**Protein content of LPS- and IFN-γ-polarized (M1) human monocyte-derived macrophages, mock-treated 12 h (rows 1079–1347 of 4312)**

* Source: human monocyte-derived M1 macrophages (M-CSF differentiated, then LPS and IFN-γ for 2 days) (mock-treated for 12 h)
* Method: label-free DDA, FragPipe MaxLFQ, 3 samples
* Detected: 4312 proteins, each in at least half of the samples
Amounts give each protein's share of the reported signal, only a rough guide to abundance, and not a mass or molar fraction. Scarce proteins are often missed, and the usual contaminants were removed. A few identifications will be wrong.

* GBP2, Guanylate-binding protein 2 [P32456] — 0.013%
* FKBP15, FK506-binding protein 15 [Q5T1M5] — 0.013%
* SCFD1, Sec1 family domain-containing protein 1 [Q8WVM8] — 0.013%
* HEBP1, Heme-binding protein 1 [Q9NRV9] — 0.013%
* LRP1, Prolow-density lipoprotein receptor-related protein 1 [Q07954] — 0.012%
* VPS29, Vacuolar protein sorting-associated protein 29 [Q9UBQ0] — 0.012%
* RPS6KA1, Ribosomal protein S6 kinase alpha-1 [Q15418] — 0.012%
* SGPL1, Sphingosine-1-phosphate lyase 1 [O95470] — 0.012%
* EFTUD2, 116 kDa U5 small nuclear ribonucleoprotein component [Q15029] — 0.012%
* CLPP, ATP-dependent Clp protease proteolytic subunit, mitochondrial [Q16740] — 0.012%
* PSMD10, 26S proteasome non-ATPase regulatory subunit 10 [O75832] — 0.012%
* HPSE, Heparanase [Q9Y251] — 0.012%
* ALDH9A1, 4-trimethylaminobutyraldehyde dehydrogenase [P49189] — 0.012%
* FBL, rRNA 2'-O-methyltransferase fibrillarin [P22087] — 0.012%
* COX6B1, Cytochrome c oxidase subunit 6B1 [P14854] — 0.012%
* PSMD2, 26S proteasome non-ATPase regulatory subunit 2 [Q13200] — 0.012%
* DPM1, Dolichol-phosphate mannosyltransferase subunit 1 [O60762] — 0.012%
* DOCK8, Dedicator of cytokinesis protein 8 [Q8NF50] — 0.012%
* SMARCC2, SWI/SNF complex subunit SMARCC2 [Q8TAQ2] — 0.012%
* SEC63, Translocation protein SEC63 homolog [Q9UGP8] — 0.012%
* COPZ1, Coatomer subunit zeta-1 [P61923] — 0.012%
* ADAR, Double-stranded RNA-specific adenosine deaminase [P55265] — 0.012%
* CHMP4B, Charged multivesicular body protein 4b [Q9H444] — 0.012%
* SERPINB6, Serpin B6 [P35237] — 0.012%
* MYO1C, Unconventional myosin-Ic [O00159] — 0.012%
* ATP1B1, Sodium/potassium-transporting ATPase subunit beta-1 [P05026] — 0.012%
* RAB11FIP1, Rab11 family-interacting protein 1 [Q6WKZ4] — 0.012%
* LETM1, Mitochondrial proton/calcium exchanger protein [O95202] — 0.012%
* ILVBL, 2-hydroxyacyl-CoA lyase 2 [A1L0T0] — 0.012%
* P2RY11, P2Y purinoceptor 11 [Q96G91] — 0.012%
* ITPR1, Inositol 1,4,5-trisphosphate-gated calcium channel ITPR1 [Q14643] — 0.012%
* PTBP3, Polypyrimidine tract-binding protein 3 [O95758] — 0.012%
* GABARAPL1, Gamma-aminobutyric acid receptor-associated protein-like 1 [Q9H0R8] — 0.012%
* NAGPA, N-acetylglucosamine-1-phosphodiester alpha-N-acetylglucosaminidase [Q9UK23] — 0.012%
* MTHFD2, Bifunctional methylenetetrahydrofolate dehydrogenase/cyclohydrolase, mitochondrial [P13995] — 0.012%
* AP2B1, AP-2 complex subunit beta [P63010] — 0.012%
* CLIC4, Chloride intracellular channel protein 4 [Q9Y696] — 0.012%
* UTRN, Utrophin [P46939] — 0.012%
* EMC1, ER membrane protein complex subunit 1 [Q8N766] — 0.012%
* IDH3B, Isocitrate dehydrogenase [NAD] subunit beta, mitochondrial [O43837] — 0.012%
* ADH5, Alcohol dehydrogenase class-3 [P11766] — 0.012%
* NDUFB9, NADH dehydrogenase [ubiquinone] 1 beta subcomplex subunit 9 [Q9Y6M9] — 0.012%
* TNS3, Tensin-3 [Q68CZ2] — 0.012%
* PCYT1A, Choline-phosphate cytidylyltransferase A [P49585] — 0.012%
* CSNK2B, Casein kinase II subunit beta [P67870] — 0.012%
* ACIN1, Apoptotic chromatin condensation inducer in the nucleus [Q9UKV3] — 0.012%
* HACD3, Very-long-chain (3R)-3-hydroxyacyl-CoA dehydratase 3 [Q9P035] — 0.012%
* COMMD2, COMM domain-containing protein 2 [Q86X83] — 0.012%
* NUP93, Nuclear pore complex protein Nup93 [Q8N1F7] — 0.012%
* SEC16A, Protein transport protein Sec16A [O15027] — 0.012%
* RAB27A, Ras-related protein Rab-27A [P51159] — 0.012%
* ALG2, Alpha-1,3/1,6-mannosyltransferase ALG2 [Q9H553] — 0.012%
* CBX3, Chromobox protein homolog 3 [Q13185] — 0.012%
* PLXNB2, Plexin-B2 [O15031] — 0.012%
* OPA1, Dynamin-like GTPase OPA1, mitochondrial [O60313] — 0.012%
* PSMD14, 26S proteasome non-ATPase regulatory subunit 14 [O00487] — 0.012%
* ARL1, ADP-ribosylation factor-like protein 1 [P40616] — 0.012%
* PLS3, Plastin-3 [P13797] — 0.012%
* RRAGC, Ras-related GTP-binding protein C [Q9HB90] — 0.012%
* CLPB, Mitochondrial disaggregase [Q9H078] — 0.012%
* CLTB, Clathrin light chain B [P09497] — 0.012%
* RRAGA, Ras-related GTP-binding protein A [Q7L523] — 0.012%
* ANXA11, Annexin A11 [P50995] — 0.012%
* SSB, Lupus La protein [P05455] — 0.012%
* GPR84, G-protein coupled receptor 84 [Q9NQS5] — 0.012%
* PRP4K, Serine/threonine-protein kinase PRP4 homolog [Q13523] — 0.012%
* BCAT1, Branched-chain-amino-acid aminotransferase, cytosolic [P54687] — 0.012%
* LMNB2, Lamin-B2 [Q03252] — 0.012%
* CCDC47, PAT complex subunit CCDC47 [Q96A33] — 0.012%
* SPN, Leukosialin [P16150] — 0.012%
* DYNC1LI1, Cytoplasmic dynein 1 light intermediate chain 1 [Q9Y6G9] — 0.012%
* PSTPIP2, Proline-serine-threonine phosphatase-interacting protein 2 [Q9H939] — 0.011%
* STOML2, Stomatin-like protein 2, mitochondrial [Q9UJZ1] — 0.011%
* SNRPB, Small nuclear ribonucleoprotein-associated proteins B and B' [P14678] — 0.011%
* SEPTIN2, Septin-2 [Q15019] — 0.011%
* NACA, Nascent polypeptide-associated complex subunit alpha, muscle-specific form [E9PAV3] — 0.011%
* ACO1, Cytoplasmic aconitate hydratase [P21399] — 0.011%
* EIF4A3, Eukaryotic initiation factor 4A-III [P38919] — 0.011%
* MARS1, Methionine--tRNA ligase, cytoplasmic [P56192] — 0.011%
* COPA, Coatomer subunit alpha [P53621] — 0.011%
* SF3B2, Splicing factor 3B subunit 2 [Q13435] — 0.011%
* DCTN2, Dynactin subunit 2 [Q13561] — 0.011%
* ABHD10, Palmitoyl-protein thioesterase ABHD10, mitochondrial [Q9NUJ1] — 0.011%
* GOLGB1, Golgin subfamily B member 1 [Q14789] — 0.011%
* RAB5A, Ras-related protein Rab-5A [P20339] — 0.011%
* CISD2, CDGSH iron-sulfur domain-containing protein 2 [Q8N5K1] — 0.011%
* SYK, Tyrosine-protein kinase SYK [P43405] — 0.011%
* NDRG1, Protein NDRG1 [Q92597] — 0.011%
* STXBP3, Syntaxin-binding protein 3 [O00186] — 0.011%
* NDUFV1, NADH dehydrogenase [ubiquinone] flavoprotein 1, mitochondrial [P49821] — 0.011%
* UNC45A, Protein unc-45 homolog A [Q9H3U1] — 0.011%
* MAPRE1, Microtubule-associated protein RP/EB family member 1 [Q15691] — 0.011%
* RAB9A, Ras-related protein Rab-9A [P51151] — 0.011%
* ATP5PF, ATP synthase peripheral stalk subunit F6, mitochondrial [P18859] — 0.011%
* TOLLIP, Toll-interacting protein [Q9H0E2] — 0.011%
* ESD, S-formylglutathione hydrolase [P10768] — 0.011%
* NPTN, Neuroplastin [Q9Y639] — 0.011%
* SEPTIN6, Septin-6 [Q14141] — 0.011%
* ITGAV, Integrin alpha-V [P06756] — 0.011%
* SLC7A5, Large neutral amino acids transporter small subunit 1 [Q01650] — 0.011%
* TOR1B, Torsin-1B [O14657] — 0.011%
* SNCA, Alpha-synuclein [P37840] — 0.011%
* ATP2B1, Plasma membrane calcium-transporting ATPase 1 [P20020] — 0.011%
* MBOAT7, Membrane-bound acylglycerophosphatidylinositol O-acyltransferase MBOAT7 [Q96N66] — 0.011%
* RBM39, RNA-binding protein 39 [Q14498] — 0.011%
* ANXA7, Annexin A7 [P20073] — 0.011%
* PRPF40A, Pre-mRNA-processing factor 40 homolog A [O75400] — 0.011%
* ELOB, Elongin-B [Q15370] — 0.011%
* IGSF6, Immunoglobulin superfamily member 6 [O95976] — 0.011%
* VASP, Vasodilator-stimulated phosphoprotein [P50552] — 0.011%
* SCP2, Sterol carrier protein 2 [P22307] — 0.011%
* SLC37A2, Glucose-6-phosphate exchanger SLC37A2 [Q8TED4] — 0.011%
* CHP1, Calcineurin B homologous protein 1 [Q99653] — 0.011%
* KPNA4, Importin subunit alpha-3 [O00629] — 0.011%
* LRRFIP1, Leucine-rich repeat flightless-interacting protein 1 [Q32MZ4] — 0.011%
* ACADS, Short-chain specific acyl-CoA dehydrogenase, mitochondrial [P16219] — 0.011%
* NOP56, Nucleolar protein 56 [O00567] — 0.011%
* TSFM, Elongation factor Ts, mitochondrial [P43897] — 0.011%
* CDK5RAP3, CDK5 regulatory subunit-associated protein 3 [Q96JB5] — 0.011%
* NLN, Neurolysin, mitochondrial [Q9BYT8] — 0.011%
* PPP2CA, Serine/threonine-protein phosphatase 2A catalytic subunit alpha isoform [P67775] — 0.011%
* ATP6V0D2, V-type proton ATPase subunit d 2 [Q8N8Y2] — 0.011%
* TBC1D2, TBC1 domain family member 2A [Q9BYX2] — 0.011%
* TM9SF4, Transmembrane 9 superfamily member 4 [Q92544] — 0.011%
* PDPR, Pyruvate dehydrogenase phosphatase regulatory subunit, mitochondrial [Q8NCN5] — 0.011%
* ABHD16A, Phosphatidylserine lipase ABHD16A [O95870] — 0.011%
* RBM8A, RNA-binding protein 8A [Q9Y5S9] — 0.011%
* SLC2A3, Solute carrier family 2, facilitated glucose transporter member 3 [P11169] — 0.011%
* IL18, Interleukin-18 [Q14116] — 0.011%
* PRKAR1A, cAMP-dependent protein kinase type I-alpha regulatory subunit [P10644] — 0.011%
* TTYH3, Protein tweety homolog 3 [Q9C0H2] — 0.011%
* FAM120A, Constitutive coactivator of PPAR-gamma-like protein 1 [Q9NZB2] — 0.011%
* NDUFS2, NADH dehydrogenase [ubiquinone] iron-sulfur protein 2, mitochondrial [O75306] — 0.011%
* ATP5F1E, ATP synthase F(1) complex subunit epsilon, mitochondrial [P56381] — 0.011%
* SNX3, Sorting nexin-3 [O60493] — 0.011%
* CERS2, Ceramide synthase 2 [Q96G23] — 0.011%
* PSMB2, Proteasome subunit beta type-2 [P49721] — 0.01%
* ACAP1, Arf-GAP with coiled-coil, ANK repeat and PH domain-containing protein 1 [Q15027] — 0.01%
* GNPDA1, Glucosamine-6-phosphate deaminase 1 [P46926] — 0.01%
* ACSL5, Long-chain-fatty-acid--CoA ligase 5 [Q9ULC5] — 0.01%
* EIF2S3, Eukaryotic translation initiation factor 2 subunit 3 [P41091] — 0.01%
* MCFD2, Multiple coagulation factor deficiency protein 2 [Q8NI22] — 0.01%
* FUNDC2, FUN14 domain-containing protein 2 [Q9BWH2] — 0.01%
* NDUFS4, NADH dehydrogenase [ubiquinone] iron-sulfur protein 4, mitochondrial [O43181] — 0.01%
* SRPRB, Signal recognition particle receptor subunit beta [Q9Y5M8] — 0.01%
* SNRNP70, U1 small nuclear ribonucleoprotein 70 kDa [P08621] — 0.01%
* EIF3A, Eukaryotic translation initiation factor 3 subunit A [Q14152] — 0.01%
* HDHD5, Haloacid dehalogenase-like hydrolase domain-containing 5 [Q9BXW7] — 0.01%
* NDUFA10, NADH dehydrogenase [ubiquinone] 1 alpha subcomplex subunit 10, mitochondrial [O95299] — 0.01%
* LSS, Lanosterol synthase [P48449] — 0.01%
* SUCLA2, Succinate--CoA ligase [ADP-forming] subunit beta, mitochondrial [Q9P2R7] — 0.01%
* G3BP2, Ras GTPase-activating protein-binding protein 2 [Q9UN86] — 0.01%
* PEA15, Astrocytic phosphoprotein PEA-15 [Q15121] — 0.01%
* STEAP3, Metalloreductase STEAP3 [Q658P3] — 0.01%
* LMBRD1, Lysosomal cobalamin transport escort protein LMBD1 [Q9NUN5] — 0.01%
* CYRIB, CYFIP-related Rac1 interactor B [Q9NUQ9] — 0.01%
* GLB1, Beta-galactosidase [P16278] — 0.01%
* DENND4C, DENN domain-containing protein 4C [Q5VZ89] — 0.01%
* DNM2, Dynamin-2 [P50570] — 0.01%
* EIF3B, Eukaryotic translation initiation factor 3 subunit B [P55884] — 0.01%
* SUMF2, Inactive C-alpha-formylglycine-generating enzyme 2 [Q8NBJ7] — 0.01%
* KCNAB2, Voltage-gated potassium channel subunit beta-2 [Q13303] — 0.01%
* PAK2, Serine/threonine-protein kinase PAK 2 [Q13177] — 0.01%
* SCD, Stearoyl-CoA desaturase [O00767] — 0.01%
* FAM162A, Protein FAM162A [Q96A26] — 0.01%
* PTPN12, Tyrosine-protein phosphatase non-receptor type 12 [Q05209] — 0.01%
* ARRB1, Beta-arrestin-1 [P49407] — 0.01%
* MTX1, Metaxin-1 [Q13505] — 0.01%
* QARS1, Glutamine--tRNA ligase [P47897] — 0.01%
* VPS41, Vacuolar protein sorting-associated protein 41 homolog [P49754] — 0.01%
* PSMB7, Proteasome subunit beta type-7 [Q99436] — 0.01%
* AK3, GTP:AMP phosphotransferase AK3, mitochondrial [Q9UIJ7] — 0.01%
* OSTM1, Osteopetrosis-associated transmembrane protein 1 [Q86WC4] — 0.01%
* SF3B3, Splicing factor 3B subunit 3 [Q15393] — 0.01%
* PLOD3, Multifunctional procollagen lysine hydroxylase and glycosyltransferase LH3 [O60568] — 0.01%
* UBXN4, UBX domain-containing protein 4 [Q92575] — 0.01%
* ERBIN, Erbin [Q96RT1] — 0.01%
* ACADSB, Short/branched chain specific acyl-CoA dehydrogenase, mitochondrial [P45954] — 0.01%
* OAS2, 2'-5'-oligoadenylate synthase 2 [P29728] — 0.01%
* VAC14, Protein VAC14 homolog [Q08AM6] — 0.01%
* RRAS, Ras-related protein R-Ras [P10301] — 0.01%
* PSMC6, 26S proteasome regulatory subunit 10B [P62333] — 0.0099%
* ELAVL1, ELAV-like protein 1 [Q15717] — 0.0099%
* ATP2B4, Plasma membrane calcium-transporting ATPase 4 [P23634] — 0.0099%
* GARS1, Glycine--tRNA ligase [P41250] — 0.0099%
* HSD11B1, 11-beta-hydroxysteroid dehydrogenase 1 [P28845] — 0.0099%
* CYFIP1, Cytoplasmic FMR1-interacting protein 1 [Q7L576] — 0.0099%
* KCTD12, BTB/POZ domain-containing protein KCTD12 [Q96CX2] — 0.0099%
* SLC7A7, Y+L amino acid transporter 1 [Q9UM01] — 0.0099%
* VPS35, Vacuolar protein sorting-associated protein 35 [Q96QK1] — 0.0099%
* PSMC3, 26S proteasome regulatory subunit 6A [P17980] — 0.0099%
* MYO9B, Unconventional myosin-IXb [Q13459] — 0.0098%
* HNRNPAB, Heterogeneous nuclear ribonucleoprotein A/B [Q99729] — 0.0098%
* SAMM50, Sorting and assembly machinery component 50 homolog [Q9Y512] — 0.0098%
* SLC43A2, Large neutral amino acids transporter small subunit 4 [Q8N370] — 0.0098%
* RNF13, E3 ubiquitin-protein ligase RNF13 [O43567] — 0.0098%
* RSU1, Ras suppressor protein 1 [Q15404] — 0.0098%
* ARHGAP25, Rho GTPase-activating protein 25 [P42331] — 0.0098%
* HLA-F, HLA class I histocompatibility antigen, alpha chain F [P30511] — 0.0098%
* NFKB1, Nuclear factor NF-kappa-B p105 subunit [P19838] — 0.0098%
* PGLS, 6-phosphogluconolactonase [O95336] — 0.0098%
* PSMD13, 26S proteasome non-ATPase regulatory subunit 13 [Q9UNM6] — 0.0097%
* MPC2, Mitochondrial pyruvate carrier 2 [O95563] — 0.0097%
* SF1, Splicing factor 1 [Q15637] — 0.0097%
* AP3D1, AP-3 complex subunit delta-1 [O14617] — 0.0097%
* PDS5B, Sister chromatid cohesion protein PDS5 homolog B [Q9NTI5] — 0.0096%
* ARFGAP3, ADP-ribosylation factor GTPase-activating protein 3 [Q9NP61] — 0.0096%
* DNASE2, Deoxyribonuclease-2-alpha [O00115] — 0.0096%
* THEMIS2, Protein THEMIS2 [Q5TEJ8] — 0.0096%
* SH3BGRL, Adapter SH3BGRL [O75368] — 0.0096%
* VPS52, Vacuolar protein sorting-associated protein 52 homolog [Q8N1B4] — 0.0096%
* PTPN6, Tyrosine-protein phosphatase non-receptor type 6 [P29350] — 0.0096%
* CLN6, Ceroid-lipofuscinosis neuronal protein 6 [Q9NWW5] — 0.0096%
* LILRB3, Leukocyte immunoglobulin-like receptor subfamily B member 3 [O75022] — 0.0096%
* CERS6, Ceramide synthase 6 [Q6ZMG9] — 0.0096%
* COPG1, Coatomer subunit gamma-1 [Q9Y678] — 0.0096%
* VPS35L, VPS35 endosomal protein-sorting factor-like [Q7Z3J2] — 0.0096%
* SARNP, SAP domain-containing ribonucleoprotein [P82979] — 0.0096%
* CAB39, Calcium-binding protein 39 [Q9Y376] — 0.0096%
* SEPTIN9, Septin-9 [Q9UHD8] — 0.0096%
* WDFY1, WD repeat and FYVE domain-containing protein 1 [Q8IWB7] — 0.0095%
* CPNE3, Copine-3 [O75131] — 0.0095%
* DHX15, ATP-dependent RNA helicase DHX15 [O43143] — 0.0095%
* SRP68, Signal recognition particle subunit SRP68 [Q9UHB9] — 0.0095%
* ACOX1, Peroxisomal acyl-coenzyme A oxidase 1 [Q15067] — 0.0095%
* VMA12, Vacuolar ATPase assembly protein VMA12 [Q8N511] — 0.0095%
* GIMAP5, GTPase IMAP family member 5 [Q96F15] — 0.0095%
* TUBB2A, Tubulin beta-2A chain [Q13885] — 0.0094%
* DDX17, Probable ATP-dependent RNA helicase DDX17 [Q92841] — 0.0094%
* SEC31A, Protein transport protein Sec31A [O94979] — 0.0094%
* DEK, Protein DEK [P35659] — 0.0094%
* TACO1, Translational activator of cytochrome c oxidase 1 [Q9BSH4] — 0.0094%
* HUWE1, E3 ubiquitin-protein ligase HUWE1 [Q7Z6Z7] — 0.0094%
* TMX2, Thioredoxin-related transmembrane protein 2 [Q9Y320] — 0.0094%
* LPCAT2, Lysophosphatidylcholine acyltransferase 2 [Q7L5N7] — 0.0094%
* CISD1, CDGSH iron-sulfur domain-containing protein 1 [Q9NZ45] — 0.0094%
* BCLAF1, Bcl-2-associated transcription factor 1 [Q9NYF8] — 0.0094%
* ACTR10, Actin-related protein 10 [Q9NZ32] — 0.0093%
* SF3B1, Splicing factor 3B subunit 1 [O75533] — 0.0093%
* TNFSF13, Tumor necrosis factor ligand superfamily member 13 [O75888] — 0.0093%
* CD58, Lymphocyte function-associated antigen 3 [P19256] — 0.0093%
* YWHAQ, 14-3-3 protein theta [P27348] — 0.0093%
* GRAMD1A, Protein Aster-A [Q96CP6] — 0.0093%
* EPB41L1, Band 4.1-like protein 1 [Q9H4G0] — 0.0093%
* CRAT, Carnitine O-acetyltransferase [P43155] — 0.0093%
* TMED4, Transmembrane emp24 domain-containing protein 4 [Q7Z7H5] — 0.0093%
* CBR1, Carbonyl reductase [NADPH] 1 [P16152] — 0.0093%
* ACP3, Prostatic acid phosphatase [P15309] — 0.0093%
* FLII, Protein flightless-1 homolog [Q13045] — 0.0093%
* UBE2L3, Ubiquitin-conjugating enzyme E2 L3 [P68036] — 0.0093%
* MOB4, MOB-like protein phocein [Q9Y3A3] — 0.0093%
* DENR, Density-regulated protein [O43583] — 0.0093%
* SAR1B, Small COPII coat GTPase SAR1B [Q9Y6B6] — 0.0093%
* RECQL, ATP-dependent DNA helicase Q1 [P46063] — 0.0093%
* PSMD7, 26S proteasome non-ATPase regulatory subunit 7 [P51665] — 0.0093%
* DDX3X, ATP-dependent RNA helicase DDX3X [O00571] — 0.0093%
* CKMT1A, Creatine kinase U-type, mitochondrial [P12532] — 0.0093%
* SPTBN1, Spectrin beta chain, non-erythrocytic 1 [Q01082] — 0.0093%
* DDB1, DNA damage-binding protein 1 [Q16531] — 0.0092%
* RBM25, RNA-binding protein 25 [P49756] — 0.0092%
* PACSIN2, Protein kinase C and casein kinase substrate in neurons protein 2 [Q9UNF0] — 0.0092%
* ANKRD44, Serine/threonine-protein phosphatase 6 regulatory ankyrin repeat subunit B [Q8N8A2] — 0.0092%
* GBP4, Guanylate-binding protein 4 [Q96PP9] — 0.0092%
* CPSF6, Cleavage and polyadenylation specificity factor subunit 6 [Q16630] — 0.0092%
* SLC29A1, Equilibrative nucleoside transporter 1 [Q99808] — 0.0092%
* MGLL, Monoglyceride lipase [Q99685] — 0.0092%
* EXOC6, Exocyst complex component 6 [Q8TAG9] — 0.0092%
* EWSR1, RNA-binding protein EWS [Q01844] — 0.0092%
* ABRACL, Costars family protein ABRACL [Q9P1F3] — 0.0092%